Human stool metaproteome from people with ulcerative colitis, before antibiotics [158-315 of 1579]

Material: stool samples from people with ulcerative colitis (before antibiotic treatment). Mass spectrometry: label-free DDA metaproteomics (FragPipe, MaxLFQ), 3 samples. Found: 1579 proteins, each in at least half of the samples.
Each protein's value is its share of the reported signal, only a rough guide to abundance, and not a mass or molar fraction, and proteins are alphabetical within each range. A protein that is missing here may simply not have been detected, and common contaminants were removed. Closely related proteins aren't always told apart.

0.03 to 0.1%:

| Id | Protein |
| --- | --- |
| A0A0J9YY99 | Ig-like domain-containing protein |
| A2M | Alpha-2-macroglobulin |
| ALOX5 | Polyunsaturated fatty acid 5-lipoxygenase |
| ANPEP | Aminopeptidase N |
| ANXA2 | Annexin A2 |
| ANXA4 | Annexin A4 |
| APCS | Serum amyloid P-component |
| ARHGDIB | Rho GDP-dissociation inhibitor 2 |
| ASAH1 | Acid ceramidase |
| B2M | Beta-2-microglobulin |
| C3 | Complement C3 |
| C4A | Complement C4-A |
| C9 | Complement component C9 |
| CA4 | Carbonic anhydrase 4 |
| CD47 | Leukocyte surface antigen CD47 |
| CDHR2 | Cadherin-related family member 2 |
| CEACAM6 | Cell adhesion molecule CEACAM6 |
| CRP | C-reactive protein |
| DPEP1 | Dipeptidase 1 |
| ENO1 | Alpha-enolase |
| FGA | Fibrinogen alpha chain |
| H4C1 | Histone H4 |
| HLA-A | HLA class I histocompatibility antigen, A alpha chain |
| HLA-DRA | HLA class II histocompatibility antigen, DR alpha chain |
| HPX | Hemopexin |
| IGHV4-34 | Immunoglobulin heavy variable 4-34 |
| IGKV2D-24 | Probable non-functional immunoglobulin kappa variable 2D-24 |
| JCHAIN | Immunoglobulin J chain |
| LAMP2 | Lysosome-associated membrane glycoprotein 2 |
| LCP1 | Plastin-2 |
| LGALS3 | Galectin-3 |
| LMAN2 | Vesicular integral-membrane protein VIP36 |
| MDH2 | Malate dehydrogenase, mitochondrial |
| MGAM | Maltase-glucoamylase |
| MGYG000000954_01381 | 60 kDa chaperonin |
| MGYG000005511_00293 | NADP-specific glutamate dehydrogenase |
| MGYG000005576_01570 | NADP-specific glutamate dehydrogenase |
| MGYG000008336_01336 | L-fucose isomerase |
| MGYG000008365_01958 | NAD-specific glutamate dehydrogenase |
| MGYG000009127_01821 | 5-methyltetrahydrofolate:corrinoid/iron-sulfur protein co-methyltransferase |
| MGYG000009742_03894 | Phosphoenolpyruvate carboxykinase (ATP) |
| MGYG000009808_01481 | NADP-specific glutamate dehydrogenase |
| MGYG000010630_02289 | Phosphate acetyltransferase |
| MGYG000011400_01835 | 3-hydroxybutyryl-CoA dehydrogenase |
| MGYG000011574_01487 | Reverse rubrerythrin-1 |
| MGYG000011663_00250 | Reverse rubrerythrin-1 |
| MGYG000011832_01519 | NADP-specific glutamate dehydrogenase |
| MGYG000012221_01064 | 5-methyltetrahydrofolate:corrinoid/iron-sulfur protein co-methyltransferase |
| MGYG000013396_01871 | Chaperone protein DnaK |
| MGYG000013648_01530 | 3-phenylpropionate-dihydrodiol/cinnamic acid-dihydrodiol dehydrogenase |
| MGYG000013829_01346 | NAD-specific glutamate dehydrogenase |
| MGYG000016698_04325 | Outer membrane protein 40 |
| MGYG000016774_00913 | Beta-1,4-mannooligosaccharide phosphorylase |
| MGYG000017394_00349 | Pyruvate synthase |
| MGYG000017996_01678 | PTS-dependent dihydroxyacetone kinase, dihydroxyacetone-binding subunit DhaK |
| MGYG000018071_01258 | Acetate kinase |
| MGYG000019522_00896 | Xylulose-5-phosphate/fructose-6-phosphate phosphoketolase |
| MGYG000020511_01245 | Ketol-acid reductoisomerase (NAD(+)) |
| MGYG000023745_00557 | Pyruvate synthase |
| MGYG000025434_00520 | Glucose-6-phosphate isomerase |
| MGYG000027272_01534 | Elongation factor G |
| MGYG000028095_00387 | hypothetical protein |
| MGYG000028456_01709 | 60 kDa chaperonin |
| MGYG000028477_01294 | NADP-specific glutamate dehydrogenase |
| MGYG000029487_01119 | Gamma-glutamyl phosphate reductase |
| MGYG000031962_02016 | hypothetical protein |
| MGYG000032848_01546 | Short-chain-enoyl-CoA hydratase |
| MGYG000033997_00053 | Acetate kinase |
| MGYG000034888_00513 | Elongation factor G |
| MGYG000035563_01224 | NAD(P)-specific glutamate dehydrogenase |
| MGYG000035931_00296 | Elongation factor Tu |
| MGYG000036473_00801 | Propanediol utilization protein PduB |
| MGYG000038732_01495 | Succinate-semialdehyde dehydrogenase (acetylating) |
| MGYG000041517_01512 | hypothetical protein |
| MGYG000046182_01101 | hypothetical protein |
| MGYG000054130_00868 | 2,3-bisphosphoglycerate-independent phosphoglycerate mutase |
| MGYG000059270_00186 | Phosphoglycerate kinase |
| MGYG000062538_01450 | hypothetical protein |
| MGYG000064068_01379 | hypothetical protein |
| MGYG000065317_01676 | NAD-specific glutamate dehydrogenase |
| MGYG000066818_00279 | Chaperone protein DnaK |
| MGYG000067468_01304 | hypothetical protein |
| MGYG000068791_01454 | Inosine-5'-monophosphate dehydrogenase |
| MGYG000070330_01610 | Phosphoenolpyruvate carboxykinase (ATP) |
| MGYG000071975_00496 | Glyceraldehyde-3-phosphate dehydrogenase |
| MGYG000088247_00105 | Multiple sugar-binding periplasmic receptor ChvE |
| MGYG000089648_02275 | hypothetical protein |
| MGYG000093501_02818 | Malate dehydrogenase |
| MGYG000096126_00637 | Elongation factor G |
| MGYG000097970_01302 | 60 kDa chaperonin |
| MGYG000098201_01009 | Phosphoenolpyruvate carboxykinase (ATP) |
| MGYG000105319_01461 | Ketol-acid reductoisomerase (NADP(+)) |
| MGYG000105496_01413 | Pyruvate, phosphate dikinase |
| MGYG000107875_01651 | Carbon monoxide dehydrogenase 1 |
| MGYG000110826_00736 | Phosphoenolpyruvate carboxykinase (ATP) |
| MGYG000111859_00162 | hypothetical protein |
| MGYG000119545_01282 | NADP-specific glutamate dehydrogenase |
| MGYG000120630_00767 | Uronate isomerase |
| MGYG000124463_01802 | Formate--tetrahydrofolate ligase |
| MGYG000127968_00920 | Cysteine synthase |
| MGYG000128265_01683 | Phosphate acetyltransferase |
| MGYG000135338_00382 | hypothetical protein |
| MGYG000145413_00325 | hypothetical protein |
| MGYG000153488_01225 | D-galactose-binding periplasmic protein |
| MGYG000155682_00635 | Short-chain-enoyl-CoA hydratase |
| MGYG000156368_00008 | Enolase |
| MGYG000160763_02233 | hypothetical protein |
| MGYG000163093_02077 | hypothetical protein |
| MGYG000169571_01653 | Chaperone protein DnaK |
| MGYG000191447_00011 | Formate--tetrahydrofolate ligase |
| MGYG000197295_00859 | hypothetical protein |
| MGYG000199052_00691 | hypothetical protein |
| MGYG000202388_01420 | Triosephosphate isomerase |
| MGYG000202513_02318 | hypothetical protein |
| MGYG000203252_00611 | Transaldolase |
| MGYG000204992_01300 | Glyceraldehyde-3-phosphate dehydrogenase |
| MGYG000208368_00152 | Elongation factor G |
| MGYG000209139_00736 | hypothetical protein |
| MGYG000209385_01911 | Transaldolase |
| MGYG000217056_03598 | Glyceraldehyde-3-phosphate dehydrogenase A |
| MGYG000217827_01399 | Membrane lipoprotein TmpC |
| MGYG000227791_01720 | hypothetical protein |
| MGYG000228830_01101 | Malate dehydrogenase |
| MGYG000228904_01292 | Uronate isomerase |
| MGYG000236854_02041 | Elongation factor Tu |
| MGYG000250322_00745 | Phosphoglycerate kinase |
| MGYG000252714_02083 | Acetate kinase |
| MGYG000254855_01879 | Phosphoenolpyruvate carboxykinase (ATP) |
| MGYG000255349_02572 | Phosphoenolpyruvate carboxykinase (ATP) |
| MGYG000256022_00398 | Enolase |
| MGYG000258752_01573 | HTH-type transcriptional repressor PurR |
| MGYG000266151_02705 | 3-hydroxybutyryl-CoA dehydrogenase |
| MGYG000270536_03061 | NAD(P)-specific glutamate dehydrogenase |
| MGYG000271974_00306 | Acetyl-CoA acetyltransferase |
| MGYG000274597_01026 | Autoinducer 2-binding protein LsrB |
| MGYG000277059_00410 | Methylthioribulose-1-phosphate dehydratase |
| MGYG000281995_01104 | Elongation factor G |
| MGYG000283546_00553 | Transaldolase |
| MGYG000289294_02866 | Elongation factor Tu |
| MME | Neprilysin |
| MMP8 | Neutrophil collagenase |
| MMP9 | Matrix metalloproteinase-9 |
| PDIA3 | Protein disulfide-isomerase A3 |
| PFN1 | Profilin-1 |
| PLBD1 | Phospholipase B-like 1 |
| PLSCR1 | Phospholipid scramblase 1 |
| PPIA | Peptidyl-prolyl cis-trans isomerase A |
| PPIB | Peptidyl-prolyl cis-trans isomerase B |
| PRH1 | Salivary acidic proline-rich phosphoprotein 1/2 |
| PSAP | Prosaposin |
| RETN | Resistin |
| SERPIND1 | Heparin cofactor 2 |
| SMR3B | Submaxillary gland androgen-regulated protein 3B |
| SOD2 | Superoxide dismutase [Mn], mitochondrial |
| TPP1 | Tripeptidyl-peptidase 1 |
| TUBA1C | Tubulin alpha-1C chain |
| TUFM | Elongation factor Tu, mitochondrial |
| XPNPEP2 | Xaa-Pro aminopeptidase 2 |